**NP_001231937.1 – 26S protease regulatory subunit 7 in Sus scrofa**

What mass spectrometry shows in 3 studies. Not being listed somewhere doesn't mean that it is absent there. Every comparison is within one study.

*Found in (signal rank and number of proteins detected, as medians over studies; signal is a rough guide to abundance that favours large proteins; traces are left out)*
• muscle satellite cells [no. 780 of 2700 (1 study)]
• heart [no. 640 of 1700 (1 study)]
• skeletal muscle (thigh) [no. 690 of 1700 (1 study)]
• skeletal muscle (upper arm) [no. 670 of 1600 (1 study)]
• skeletal muscle [no. 770 of 1800 (2 studies, 640 to 900)]